# Saccharomyces cerevisiae KSP1 (Serine/threonine-protein kinase KSP1)

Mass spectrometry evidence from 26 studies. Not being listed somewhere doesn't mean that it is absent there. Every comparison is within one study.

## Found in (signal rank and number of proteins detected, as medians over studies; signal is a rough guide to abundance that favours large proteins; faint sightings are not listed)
cultured cells: no. 2100 of 3800 (20 studies, middle half 1900 to 2500)

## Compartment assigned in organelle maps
cytosol (UniProt gives nucleus): yeast cells

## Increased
tunicamycin (4 h) vs untreated — wild-type Saccharomyces cerevisiae cells grown in SCD medium — 4.7x (n=4)
rpn4 deletion vs wild type, both untreated — wild-type Saccharomyces cerevisiae cells grown in SCD medium — 4.5x (n=4)
8 mM DTT (2 h) vs untreated — whole-cell homogenate of Saccharomyces cerevisiae (strain SSY122) cells grown in SCD medium — 1.8x (n=3)

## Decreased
tryptophan-lacking vs tryptophan-containing medium, both in hydroxyurea — ymr1∆ inp53∆ mutant Saccharomyces cerevisiae cells — 3.5x (n=3)

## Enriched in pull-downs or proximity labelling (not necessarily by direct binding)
HA-PUB1 WT pull-down vs background control pull-down — anti-HA pull-downs from Saccharomyces cerevisiae cell lysates — 5.3x (n=5)
HA-PUB1 mutant N pull-down vs background control pull-down — anti-HA pull-downs from Saccharomyces cerevisiae cell lysates — 2.3x (n=5)

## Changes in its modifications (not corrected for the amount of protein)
S1006 phosphorylation (P38691): nitrogen starvation vs exponential growth, wild type — Saccharomyces cerevisiae wild-type cells grown in synthetic dextrose complete medium — 1.6x higher (n=6)
S1006 phosphorylation (P38691): starvation vs exponential growth — Saccharomyces cerevisiae BY4741 cells — 3.5x lower (n=2)
S1014 phosphorylation (P38691): nitrogen starvation vs exponential growth, wild type — Saccharomyces cerevisiae wild-type cells grown in synthetic dextrose complete medium — 4.5x lower (n=6)
S1014 phosphorylation (P38691): starvation vs exponential growth — Saccharomyces cerevisiae BY4741 cells — 17x lower (n=2)
S113 phosphorylation (P38691): 8 days of starvation vs exponential growth, both untreated — Saccharomyces cerevisiae cells grown in SD medium — 3.7x lower (n=3)
S113 phosphorylation (P38691): starvation vs exponential growth — Saccharomyces cerevisiae BY4741 cells — quantified only in Exponential (n=2)
S117 phosphorylation (P38691): 8 days of starvation vs exponential growth, both untreated — Saccharomyces cerevisiae cells grown in SD medium — 4.5x lower (n=3)
S117 phosphorylation (P38691): starvation vs exponential growth — Saccharomyces cerevisiae BY4741 cells — 12x lower (n=2)
S416 phosphorylation (P38691): nitrogen starvation vs exponential growth, wild type — Saccharomyces cerevisiae wild-type cells grown in synthetic dextrose complete medium — 2.4x lower (n=6)
S419 phosphorylation (P38691): starvation vs exponential growth — Saccharomyces cerevisiae BY4741 cells — 4.4x lower (n=2)
S476 phosphorylation (P38691): rapamycin for 1 h vs untreated, in npr1 deletion cells — Saccharomyces cerevisiae cells grown in synthetic dextrose complete medium — 1.7x higher (n=3)
S529 phosphorylation (P38691): 8 days of starvation vs exponential growth, both untreated — Saccharomyces cerevisiae cells grown in SD medium — 12x lower (n=3)
S529 phosphorylation (P38691): starvation vs exponential growth — Saccharomyces cerevisiae BY4741 cells — 4.4x lower (n=2)
S575 phosphorylation (P38691): nitrogen starvation vs exponential growth, wild type — Saccharomyces cerevisiae wild-type cells grown in synthetic dextrose complete medium — 2.5x lower (n=6)
S591 phosphorylation (P38691): nitrogen starvation vs exponential growth, wild type — Saccharomyces cerevisiae wild-type cells grown in synthetic dextrose complete medium — 1.7x higher (n=6)
S594 phosphorylation (P38691): starvation vs exponential growth — Saccharomyces cerevisiae BY4741 cells — quantified only in Exponential (n=2)
S599 phosphorylation (P38691): 8 days of starvation vs exponential growth, both untreated — Saccharomyces cerevisiae cells grown in SD medium — 14x lower (n=3)
S607 phosphorylation (P38691): nitrogen starvation vs exponential growth, wild type — Saccharomyces cerevisiae wild-type cells grown in synthetic dextrose complete medium — 3.5x lower (n=6)
S615 phosphorylation (P38691): nitrogen starvation vs exponential growth, wild type — Saccharomyces cerevisiae wild-type cells grown in synthetic dextrose complete medium — 2.2x lower (n=6)
S624 phosphorylation (P38691): rapamycin for 1 h vs untreated, in npr1 deletion cells — Saccharomyces cerevisiae cells grown in synthetic dextrose complete medium — 2x lower (n=3)
S624 phosphorylation (P38691): PKA inhibitor vs untreated, in exponential growth — Saccharomyces cerevisiae cells grown in SD medium — 4.1x lower (n=3)
S624 phosphorylation (P38691): 8 days of starvation vs exponential growth, both untreated — Saccharomyces cerevisiae cells grown in SD medium — quantified only in exponential untreated (n=3)
S624 phosphorylation (P38691): heat shock vs exponential growth, both untreated — Saccharomyces cerevisiae cells grown in SD medium — 3.4x lower (n=3)
S624 phosphorylation (P38691): starvation vs exponential growth — Saccharomyces cerevisiae BY4741 cells — 2.4x lower (n=2)
S631 phosphorylation (P38691): rapamycin for 1 h vs untreated, in npr1 deletion cells — Saccharomyces cerevisiae cells grown in synthetic dextrose complete medium — 2.4x higher (n=3)
S631 phosphorylation (P38691): 8 days of starvation vs exponential growth, both untreated — Saccharomyces cerevisiae cells grown in SD medium — 14x lower (n=3)
S631 phosphorylation (P38691): heat shock vs exponential growth, both untreated — Saccharomyces cerevisiae cells grown in SD medium — 2.8x lower (n=3)
S631 phosphorylation (P38691): nitrogen starvation vs exponential growth, wild type — Saccharomyces cerevisiae wild-type cells grown in synthetic dextrose complete medium — 2x lower (n=6)
S631 phosphorylation (P38691): starvation vs exponential growth — Saccharomyces cerevisiae BY4741 cells — 14x lower (n=2)
S787 phosphorylation (P38691): rapamycin for 1 h vs untreated, in npr1 deletion cells — Saccharomyces cerevisiae cells grown in synthetic dextrose complete medium — 1.7x lower (n=3)
S787 phosphorylation (P38691): nitrogen starvation vs exponential growth, wild type — Saccharomyces cerevisiae wild-type cells grown in synthetic dextrose complete medium — 3.5x lower (n=6)
S795 phosphorylation (P38691): rapamycin for 1 h vs untreated, in npr1 deletion cells — Saccharomyces cerevisiae cells grown in synthetic dextrose complete medium — 1.8x lower (n=3)
S814 phosphorylation (P38691): nitrogen starvation vs exponential growth, wild type — Saccharomyces cerevisiae wild-type cells grown in synthetic dextrose complete medium — 2.9x lower (n=6)
S815 phosphorylation (P38691): nocodazole mitotic arrest (90 min) vs early S-phase (30 min) after release from G1 — W303 Saccharomyces cerevisiae cells synchronized in G1 with alpha factor and released — 1.5x higher (n=3)
S815 phosphorylation (P38691): 8 days of starvation vs exponential growth, both untreated — Saccharomyces cerevisiae cells grown in SD medium — 4.4x lower (n=3)
S815 phosphorylation (P38691): nitrogen starvation vs exponential growth, wild type — Saccharomyces cerevisiae wild-type cells grown in synthetic dextrose complete medium — 2.8x lower (n=6)
S815 phosphorylation (P38691): starvation vs exponential growth — Saccharomyces cerevisiae BY4741 cells — quantified only in Exponential (n=2)
S827 phosphorylation (P38691): rapamycin for 1 h vs untreated, in npr1 deletion cells — Saccharomyces cerevisiae cells grown in synthetic dextrose complete medium — 2.2x lower (n=3)
S827 phosphorylation (P38691): nocodazole mitotic arrest (90 min) vs early S-phase (30 min) after release from G1 — W303 Saccharomyces cerevisiae cells synchronized in G1 with alpha factor and released — 1.4x higher (n=3)
S827 phosphorylation (P38691): nitrogen starvation vs exponential growth, wild type — Saccharomyces cerevisiae wild-type cells grown in synthetic dextrose complete medium — 2.1x lower (n=6)
S827 phosphorylation (P38691): starvation vs exponential growth — Saccharomyces cerevisiae BY4741 cells — 5.1x lower (n=2)
S845 phosphorylation (P38691): rapamycin for 1 h vs untreated, in npr1 deletion cells — Saccharomyces cerevisiae cells grown in synthetic dextrose complete medium — 3.1x lower (n=3)
S845 phosphorylation (P38691): heat shock vs exponential growth, both untreated — Saccharomyces cerevisiae cells grown in SD medium — quantified only in exponential untreated (n=3)
S845 phosphorylation (P38691): nitrogen starvation vs exponential growth, wild type — Saccharomyces cerevisiae wild-type cells grown in synthetic dextrose complete medium — 1.8x lower (n=6)
S845 phosphorylation (P38691): starvation vs exponential growth — Saccharomyces cerevisiae BY4741 cells — 3x lower (n=2)
S883 phosphorylation (P38691): rapamycin for 1 h vs untreated, in npr1 deletion cells — Saccharomyces cerevisiae cells grown in synthetic dextrose complete medium — 2.1x higher (n=3)
S883 phosphorylation (P38691): nitrogen starvation vs exponential growth, wild type — Saccharomyces cerevisiae wild-type cells grown in synthetic dextrose complete medium — 2.4x higher (n=6)
S884 phosphorylation (P38691): nitrogen starvation vs exponential growth, wild type — Saccharomyces cerevisiae wild-type cells grown in synthetic dextrose complete medium — 3.6x higher (n=6)
S901 phosphorylation (P38691): rapamycin for 1 h vs untreated, in npr1 deletion cells — Saccharomyces cerevisiae cells grown in synthetic dextrose complete medium — 11x lower (n=3)
S901 phosphorylation (P38691): nitrogen starvation vs exponential growth, wild type — Saccharomyces cerevisiae wild-type cells grown in synthetic dextrose complete medium — 4x lower (n=6)
S902 phosphorylation (P38691): nocodazole mitotic arrest (90 min) vs early S-phase (30 min) after release from G1 — W303 Saccharomyces cerevisiae cells synchronized in G1 with alpha factor and released — 1.3x higher (n=3)
S902 phosphorylation (P38691): nitrogen starvation vs exponential growth, wild type — Saccharomyces cerevisiae wild-type cells grown in synthetic dextrose complete medium — 7.5x lower (n=6)
S903 phosphorylation (P38691): nocodazole mitotic arrest (90 min) vs early S-phase (30 min) after release from G1 — W303 Saccharomyces cerevisiae cells synchronized in G1 with alpha factor and released — 1.4x higher (n=3)
S903 phosphorylation (P38691): nitrogen starvation vs exponential growth, wild type — Saccharomyces cerevisiae wild-type cells grown in synthetic dextrose complete medium — 1.5x lower (n=6)
S903 phosphorylation (P38691): starvation vs exponential growth — Saccharomyces cerevisiae BY4741 cells — quantified only in Exponential (n=2)
S908 phosphorylation (P38691): rapamycin for 1 h vs untreated, in npr1 deletion cells — Saccharomyces cerevisiae cells grown in synthetic dextrose complete medium — 2.6x lower (n=3)
S908 phosphorylation (P38691): nitrogen starvation vs exponential growth, wild type — Saccharomyces cerevisiae wild-type cells grown in synthetic dextrose complete medium — 3.7x lower (n=6)
S909 phosphorylation (P38691): rapamycin for 1 h vs untreated, in npr1 deletion cells — Saccharomyces cerevisiae cells grown in synthetic dextrose complete medium — 18x lower (n=3)
S909 phosphorylation (P38691): nitrogen starvation vs exponential growth, wild type — Saccharomyces cerevisiae wild-type cells grown in synthetic dextrose complete medium — 23x lower (n=6)
S969 phosphorylation (P38691): rapamycin for 1 h vs untreated, in npr1 deletion cells — Saccharomyces cerevisiae cells grown in synthetic dextrose complete medium — 6.3x higher (n=3)
S971 phosphorylation (P38691): rapamycin for 1 h vs untreated, in npr1 deletion cells — Saccharomyces cerevisiae cells grown in synthetic dextrose complete medium — 6.1x higher (n=3)
S973 phosphorylation (P38691): nitrogen starvation vs exponential growth, wild type — Saccharomyces cerevisiae wild-type cells grown in synthetic dextrose complete medium — 2.9x higher (n=6)
S973 phosphorylation (P38691): starvation vs exponential growth — Saccharomyces cerevisiae BY4741 cells — 3.1x lower (n=2)
T501 phosphorylation (P38691): rapamycin for 1 h vs untreated, in npr1 deletion cells — Saccharomyces cerevisiae cells grown in synthetic dextrose complete medium — 1.8x lower (n=3)
T526 phosphorylation (P38691): rim15 deletion vs wild type, both treated with rapamycin for 1 h — Saccharomyces cerevisiae cells grown in synthetic dextrose complete medium — 2x lower (n=3)
T526 phosphorylation (P38691): rapamycin for 1 h vs untreated, in npr1 deletion cells — Saccharomyces cerevisiae cells grown in synthetic dextrose complete medium — 2.5x higher (n=3)
T526 phosphorylation (P38691): 8 days of starvation vs exponential growth, both untreated — Saccharomyces cerevisiae cells grown in SD medium — 17x lower (n=3)
T526 phosphorylation (P38691): heat shock vs exponential growth, both untreated — Saccharomyces cerevisiae cells grown in SD medium — 2.2x lower (n=3)
T526 phosphorylation (P38691): starvation vs exponential growth — Saccharomyces cerevisiae BY4741 cells — 8.3x lower (n=2)
T658 phosphorylation (P38691): rapamycin for 1 h vs untreated, in npr1 deletion cells — Saccharomyces cerevisiae cells grown in synthetic dextrose complete medium — 3.7x lower (n=3)